Oryza sativa Uncharacterized protein (OsJ_33500)

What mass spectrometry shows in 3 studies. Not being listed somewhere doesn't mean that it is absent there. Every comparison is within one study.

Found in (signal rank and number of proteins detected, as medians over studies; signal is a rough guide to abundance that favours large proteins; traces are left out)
  seed  rank 1100 of 6000 (1 study)
  leaf  rank 3800 of 7800 (3 studies, 3400 to 6000)

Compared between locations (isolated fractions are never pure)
  seed vs leaf — Oryza sativa — 4.8× higher (n=3)